CHLREDRAFT_168484 (Small ribosomal subunit protein eS1), Chlamydomonas reinhardtii [A8HS48]

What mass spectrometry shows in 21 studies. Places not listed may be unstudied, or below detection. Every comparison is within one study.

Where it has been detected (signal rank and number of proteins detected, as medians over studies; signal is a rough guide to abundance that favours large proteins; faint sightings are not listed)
cultured cells	#110 of 2600 (19 studies, middle half 84 to 170)

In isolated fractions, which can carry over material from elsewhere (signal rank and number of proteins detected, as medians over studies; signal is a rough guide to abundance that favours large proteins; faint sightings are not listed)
cultured cells, thylakoids	#110 of 2200 (1 study)
cultured cells, membranes	#100 of 1800 (1 study)

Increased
cultures of Chlamydomonas reinhardtii low-starch strain CC-4325 sta1-1 grown in TAP medium; 0.2 M NaCl for 11 h vs onset of NaCl stress (0 h): 1.3× (n=2)

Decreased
Chlamydomonas reinhardtii CC-4349 cells grown photoautotrophically; very low CO2 (24 h) vs high CO2, in wild type: 1.7× (n=6)